LDBPK_362850 Mitochondrial ATP-dependent zinc metallopeptidase, putative in Leishmania donovani [E9BTZ4]

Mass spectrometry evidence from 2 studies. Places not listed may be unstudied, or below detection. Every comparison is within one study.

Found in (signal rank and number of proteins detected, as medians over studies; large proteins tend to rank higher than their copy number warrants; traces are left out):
cultured cells	rank 2100 of 5800 (2 studies, 1300 to 3000)

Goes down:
24 h putrescine starvation vs putrescine-supplemented 0 h [Leishmania donovani ornithine decarboxylase deletion (del-odc) promastigotes]: 1.5x (n=3)
48 h putrescine starvation vs putrescine-supplemented 0 h [Leishmania donovani ornithine decarboxylase deletion (del-odc) promastigotes]: 1.8x (n=3)
48 h spermidine starvation vs spermidine-supplemented 0 h [Leishmania donovani spermidine synthase deletion (del-spdsyn) promastigotes]: 1.4x (n=3)